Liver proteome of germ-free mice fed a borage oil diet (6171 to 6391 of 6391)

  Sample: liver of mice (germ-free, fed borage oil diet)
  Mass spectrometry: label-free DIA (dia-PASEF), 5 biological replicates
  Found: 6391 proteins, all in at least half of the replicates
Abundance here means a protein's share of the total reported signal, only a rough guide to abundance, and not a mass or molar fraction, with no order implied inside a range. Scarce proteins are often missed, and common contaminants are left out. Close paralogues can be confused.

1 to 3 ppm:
Adrenocortical dysplasia protein (Acd) [Q5EE38]; Ankyrin repeat domain-containing protein 27 (Ankrd27) [Q3UMR0]; Adenine nucleotide translocase lysine N-methyltransferase (Antkmt) [Q501J2]; AP-4 complex subunit sigma-1 (Ap4s1) [Q9WVL1]; Androgen receptor (Ar) [P19091]; Rho GTPase-activating protein 21 (Arhgap21) [Q6DFV3]; Rho guanine nucleotide exchange factor 15 (Arhgef15) [Q5FWH6]; Atrophin-1 (Atn1) [O35126]; Beta-1,3-galactosyltransferase 6 (B3galt6) [Q91Z92].
Ubiquitin carboxyl-terminal hydrolase BAP1 (Bap1) [Q99PU7]; Bromodomain adjacent to zinc finger domain protein 1A (Baz1a) [O88379]; BET1-like protein (Bet1l) [O35153]; Bridge-like lipid transfer protein family member 1 (Bltp1) [A2AAE1]; Caveolae-associated protein 3 (Cavin3) [Q91VJ2]; E3 ubiquitin-protein ligase CBL-C (Cblc) [Q80XL1]; Coiled-coil domain-containing protein 186 (Ccdc186) [Q8C9S4]; CD59A glycoprotein (Cd59a) [O55186]; Colipase (Clps) [Q9CQC2].
Cx9C motif-containing protein 4 (Cmc4) [Q61908]; Cytochrome P450 2C38 (Cyp2c38) [P56655]; DDB1- and CUL4-associated factor 10 (Dcaf10) [A2AKB9]; Differentially expressed in FDCP 8 (Def8) [Q99J78]; GATOR1 complex protein DEPDC5 (Depdc5) [P61460]; Diacylglycerol kinase delta (Dgkd) [E9PUQ8]; Dixin (Dixdc1) [Q80Y83]; Deoxynucleotidyltransferase terminal-interacting protein 2 (Dnttip2) [Q8R2M2]; Protein DOP1A (Dop1a) [Q8BL99].
Dystonin (Dst) [Q91ZU6]; EGF-containing fibulin-like extracellular matrix protein 2 (Efemp2) [Q9WVJ9]; RNA polymerase II elongation factor ELL2 (Ell2) [Q3UKU1]; Endosome-associated-trafficking regulator 1 (Entr1) [A2AIW0]; Enhancer of polycomb homolog 1 (Epc1) [Q8C9X6]; Ectopic P granules protein 5 homolog (Epg5) [Q80TA9]; Splicing factor ESS-2 homolog (Ess2) [O70279]; Protein FAM76A (Fam76a) [Q922G2]; Tumor necrosis factor receptor superfamily member 6 (Fas) [P25446].
Fibrillin-1 (Fbn1) [Q61554]; F-box only protein 11 (Fbxo11) [Q7TPD1]; Dimethylaniline monooxygenase [N-oxide-forming] 4 (Fmo4) [Q8VHG0]; Hepatocyte nuclear factor 3-beta (Foxa2) [P35583]; Polypeptide N-acetylgalactosaminyltransferase 1 (Galnt1) [O08912]; Neuromodulin (Gap43) [P06837]; Growth arrest-specific protein 7 (Gas7) [Q60780]; Glucagon receptor (Gcgr) [Q61606]; Gem-associated protein 7 (Gemin7) [Q9CWY4].
GTPase IMAP family member 8 (Gimap8) [Q75N62]; D-glucuronyl C5-epimerase (Glce) [Q9EPS3]; GDNF-inducible zinc finger protein 1 (Gzf1) [Q4VBD9]; Interleukin-1 receptor-associated kinase 1 (Irak1) [Q62406]; Interferon regulatory factor 2 (Irf2) [P23906]; Integrin beta-5 (Itgb5) [O70309]; Integral membrane protein 2C (Itm2c) [Q91VK4]; Lysine-specific demethylase 2A (Kdm2a) [P59997]; LIM domain-binding protein 1 (Ldb1) [P70662].
Leukocyte receptor cluster member 8 homolog (Leng8) [Q8CBY3]; Transcription factor MafK (Mafk) [Q61827]; Mediator of RNA polymerase II transcription subunit 6 (Med6) [Q921D4]; E3 ubiquitin-protein ligase MIB2 (Mib2) [Q8R516]; DNA mismatch repair protein Mlh1 (Mlh1) [Q9JK91]; Max-binding protein MNT (Mnt) [O08789]; M-phase phosphoprotein 8 (Mphosph8) [Q3TYA6]; Myosin regulatory light polypeptide 9 (Myl9) [Q9CQ19]; Unconventional myosin-VIIa (Myo7a) [P97479].
Nuclear factor of activated T-cells, cytoplasmic 3 (Nfatc3) [P97305]; Nucleolar complex protein 3 homolog (Noc3l) [Q8VI84]; Ribosome biogenesis protein NOP53 (Nop53) [Q8BK35]; Nuclear receptor subfamily 5 group A member 2 (Nr5a2) [P45448]; Oncoprotein-induced transcript 3 protein (Oit3) [Q8R4V5]; Phosphofurin acidic cluster sorting protein 1 (Pacs1) [Q8K212]; Pericentriolar material 1 protein (Pcm1) [Q9R0L6]; Procollagen C-endopeptidase enhancer 1 (Pcolce) [Q61398]; PHD finger protein 10 (Phf10) [Q9D8M7].
1-phosphatidylinositol 4,5-bisphosphate phosphodiesterase gamma-2 (Plcg2) [Q8CIH5]; Arginine/serine-rich protein PNISR (Pnisr) [A2AJT4]; DNA-directed RNA polymerase III subunit RPC2 (Polr3b) [P59470]; DNA-dependent protein kinase catalytic subunit (Prkdc) [P97313]; Protein arginine N-methyltransferase 3 (Prmt3) [Q922H1]; Coiled-coil domain-containing protein R3HCC1L (R3hcc1l) [Q8BJM3]; Receptor activity-modifying protein 2 (Ramp2) [Q9WUP0]; Ribosomal RNA processing protein 36 homolog (Rrp36) [Q3UFY0]; RING finger and SPRY domain-containing protein 1 (Rspry1) [Q8BVR6].
Vesicle-trafficking protein SEC22a (Sec22a) [Q8BH47]; E3 ubiquitin-protein ligase SHPRH (Shprh) [Q7TPQ3]; Solute carrier family 22 member 7 (Slc22a7) [Q91WU2]; Solute carrier family 23 member 1 (Slc23a1) [Q9Z2J0]; Anion exchange protein 2 (Slc4a2) [P13808]; Sodium bicarbonate cotransporter 3 (Slc4a7) [Q8BTY2]; Sodium/hydrogen exchanger 1 (Slc9a1) [Q61165]; SNF-related serine/threonine-protein kinase (Snrk) [Q8VDU5]; Serine/threonine-protein kinase 11-interacting protein (Stk11ip) [Q3TAA7].
Stonin-2 (Ston2) [Q8BZ60]; TBC1 domain family member 5 (Tbc1d5) [Q80XQ2]; Thyrotroph embryonic factor (Tef) [Q9JLC6]; Telomeric repeat-binding factor 2 (Terf2) [O35144]; Testin (Tes) [P47226]; Mitochondrial import inner membrane translocase subunit Tim17-A (Timm17a) [Q9Z0V8]; BTB/POZ domain-containing adapter for CUL3-mediated RhoA degradation protein 2 (Tnfaip1) [O70479]; Tumor necrosis factor alpha-induced protein 8 (Tnfaip8) [Q921Z5]; TNFAIP3-interacting protein 2 (Tnip2) [Q99JG7].
Ubiquinol-cytochrome c reductase complex assembly factor 4 (Uqcc4) [Q6RUT7]; Nucleolar pre-ribosomal-associated protein 1 (Urb1) [Q571H0]; WD repeat and FYVE domain-containing protein 2 (Wdfy2) [Q8BUB4]; Splicing factor YJU2 (Yju2) [Q9D6J3]; Zinc finger CCCH domain-containing protein 13 (Zc3h13) [E9Q784]; Zinc finger CCHC-type and RNA-binding motif-containing protein 1 (Zcrb1) [Q9CZ96]; Zinc finger X-chromosomal protein (Zfx) [P17012]; Protrudin (Zfyve27) [Q3TXX3]; Zinc finger protein with KRAB and SCAN domains 1 (Zkscan1) [Q8BGS3].
Zinc finger protein with KRAB and SCAN domains 3 (Zkscan3) [Q91VW9]; Zinc finger MYM-type protein 2 (Zmym2) [Q9CU65]; Zinc finger MYND domain-containing protein 11 (Zmynd11) [Q8R5C8]; Zinc finger protein 280D (Znf280d) [Q68FE8]; Zinc finger protein 691 (Znf691) [Q3TDE8]; Box C/D snoRNA protein 1 (Znhit6) [Q3UFB2].

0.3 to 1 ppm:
UDP-N-acetylglucosamine transferase subunit ALG14 (Alg14) [Q9D081]; Apoptotic protease-activating factor 1 (Apaf1) [O88879]; Rho GTPase-activating protein 18 (Arhgap18) [Q8K0Q5]; Rho guanine nucleotide exchange factor 2 (Arhgef2) [Q60875]; Rho guanine nucleotide exchange factor 37 (Arhgef37) [A1IGU4]; Autophagy-related protein 13 (Atg13) [Q91YI1]; Attractin (Atrn) [Q9WU60]; F-box/WD repeat-containing protein 1A (Btrc) [Q3ULA2]; Complement decay-accelerating factor, GPI-anchored (Cd55) [Q61475]; Centrosomal protein of 135 kDa (Cep135) [Q6P5D4]; Collectin-10 (Colec10) [Q8CF98]; Cytochrome P450 20A1 (Cyp20a1) [Q8BKE6]; Probable ATP-dependent RNA helicase DDX49 (Ddx49) [Q4FZF3]; Diacylglycerol kinase alpha (Dgka) [O88673]; Divergent protein kinase domain 2A (Dipk2a) [Q3USZ8]; DnaJ homolog subfamily C member 12 (Dnajc12) [Q9R022]; Polycomb protein EED (Eed) [Q921E6]; Histone acetyltransferase p300 (Ep300) [B2RWS6]; Protein EURL homolog (Eurl) [Q9D7G4]; FYVE, RhoGEF and PH domain-containing protein 6 (Fgd6) [Q69ZL1]; Growth arrest-specific protein 6 (Gas6) [Q61592]; Gem-associated protein 6 (Gemin6) [Q9CX53]; Guanine nucleotide-binding protein G(i) subunit alpha-1 (Gnai1) [B2RSH2]; Nucleolar GTP-binding protein 2 (Gnl2) [Q99LH1].
N-acetylglucosamine-1-phosphotransferase subunit gamma (Gnptg) [Q6S5C2]; GPI-anchor transamidase component GPAA1 (Gpaa1) [Q9WTK3]; G patch domain and ankyrin repeat-containing protein 1 (Gpank1) [Q61858]; Probable helicase with zinc finger domain (Helz) [Q6DFV5]; BLOC-3 complex member HPS4 (Hps4) [Q99KG7]; Inhibitor of nuclear factor kappa-B kinase subunit epsilon (Ikbke) [Q9R0T8]; Inhibitor of growth protein 4 (Ing4) [Q8C0D7]; SOSS complex subunit C (Inip) [Q3TXT3]; Tyrosine-protein kinase JAK2 (Jak2) [Q62120]; Krev interaction trapped protein 1 (Krit1) [Q6S5J6]; Laminin subunit alpha-2 (Lama2) [Q60675]; Inner nuclear membrane protein Man1 (Lemd3) [Q9WU40]; LIM domain kinase 1 (Limk1) [P53668]; Latent-transforming growth factor beta-binding protein 1 (Ltbp1) [Q8CG19]; Microtubule-associated protein 1B (Map1b) [P14873]; Myc-associated zinc finger protein (Maz) [P56671]; Mediator of DNA damage checkpoint protein 1 (Mdc1) [Q5PSV9]; Multiple epidermal growth factor-like domains protein 6 (Megf6) [Q80V70]; C-type mannose receptor 2 (Mrc2) [Q64449]; Phosphatidylinositol-3,5-bisphosphate 3-phosphatase MTMR3 (Mtmr3) [Q8K296]; NEDD4-binding protein 2-like 2 (N4bp2l2) [Q8JZS6]; NGFI-A-binding protein 2 (Nab2) [Q61127]; Neurofibromin (Nf1) [Q04690]; NF-kappa-B-repressing factor (Nkrf) [Q8BY02].
Atrial natriuretic peptide receptor 3 (Npr3) [P70180]; Histone-lysine N-methyltransferase, H3 lysine-36 specific (Nsd1) [O88491]; ATPase PAAT (Paat) [Q9D2Q3]; Platelet endothelial aggregation receptor 1 (Pear1) [Q8VIK5]; Pleckstrin homology-like domain family B member 1 (Phldb1) [Q6PDH0]; DNA-directed RNA polymerase III subunit RPC5 (Polr3e) [Q9CZT4]; Serine/threonine-protein phosphatase 2B catalytic subunit beta isoform (Ppp3cb) [P48453]; Phosphatidylinositol 3,4,5-trisphosphate-dependent Rac exchanger 2 protein (Prex2) [Q3LAC4]; Presenilin-2 (Psen2) [Q61144]; UPF0561 protein C2orf68 homolog (Q149G0); Uncharacterized protein C19orf47 homolog (Q8R3Y5); Helicase ARIP4 (Rad54l2) [Q99NG0]; Reversion-inducing cysteine-rich protein with Kazal motifs (Reck) [Q9Z0J1]; Regulator of G-protein signaling 16 (Rgs16) [P97428]; Telomere-associated protein RIF1 (Rif1) [Q6PR54]; E3 ubiquitin-protein ligase RNF34 (Rnf34) [Q99KR6]; Ribosomal protein S6 kinase alpha-5 (Rps6ka5) [Q8C050]; Somatomedin-B and thrombospondin type-1 domain-containing protein (Sbspon) [Q3UPR9]; Scavenger receptor class F member 1 (Scarf1) [Q5ND28]; SH3 domain-binding protein 1 (Sh3bp1) [P55194]; Protein Shroom3 (Shroom3) [Q9QXN0]; Sodium-dependent phosphate transporter 2 (Slc20a2) [Q80UP8]; Serine/threonine-protein kinase SMG1 (Smg1) [Q8BKX6]; Alpha-synuclein (Snca) [O55042].
U4/U6.U5 small nuclear ribonucleoprotein 27 kDa protein (Snrnp27) [Q8K194]; Sorting nexin-14 (Snx14) [Q8BHY8]; Calcium-responsive transactivator (Ss18l1) [Q8BW22]; Double-stranded RNA-binding protein Staufen homolog 2 (Stau2) [Q8CJ67]; TGF-beta-activated kinase 1 and MAP3K7-binding protein 2 (Tab2) [Q99K90]; AP-4 complex accessory subunit Tepsin (Tepsin) [Q3U3N6]; Membralin (Tmem259) [Q8CIV2]; Tumor necrosis factor receptor superfamily member 1A (Tnfrsf1a) [P25118]; Transcription intermediary factor 1-alpha (Trim24) [Q64127]; Terminal uridylyltransferase 4 (Tut4) [B2RX14]; Ubinuclein-2 (Ubn2) [Q80WC1]; Putative E3 ubiquitin-protein ligase UNKL (Unkl) [Q5FWH2]; U3 small nucleolar RNA-associated protein 25 homolog (Utp25) [Q8BTT6]; Transcriptional regulator Kaiso (Zbtb33) [Q8BN78]; Zinc finger E-box-binding homeobox 2 (Zeb2) [Q9R0G7]; mRNA decay activator protein ZFP36 (Zfp36) [P22893]; Zinc finger MYM-type protein 4 (Zmym4) [A2A791]; Zinc finger protein 143 (Znf143) [O70230]; Zinc finger protein 385B (Znf385b) [Q8BXJ8]; E3 SUMO-protein ligase ZNF451 (Znf451) [Q8C0P7]; Zinc finger protein 771 (Znf771) [Q8BJ90]; Zinc finger and SCAN domain-containing protein 21 (Zscan21) [Q07231].

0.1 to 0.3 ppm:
Tyrosine-protein kinase receptor UFO (Axl) [Q00993]; Endoplasmic reticulum-Golgi intermediate compartment protein 3 (Ergic3) [Q9CQE7]; FYVE, RhoGEF and PH domain-containing protein 2 (Fgd2) [Q8BY35]; Forkhead box protein N3 (Foxn3) [Q499D0]; Growth arrest-specific protein 1 (Gas1) [Q01721]; Lysine-rich nucleolar protein 1 (Knop1) [Q9Z2Q2]; Apoptosis-stimulating of p53 protein 1 (Ppp1r13b) [Q62415]; Osteopontin (Spp1) [P10923]; Transcription termination factor 1 (Ttf1) [Q62187]; Twisted gastrulation protein homolog 1 (Twsg1) [Q9EP52]; Zinc finger protein 41 (Zfp41) [Q02526]; Zinc finger protein 652 (Znf652) [Q5DU09].

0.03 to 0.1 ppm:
DNA excision repair protein ERCC-5 (Ercc5) [P35689].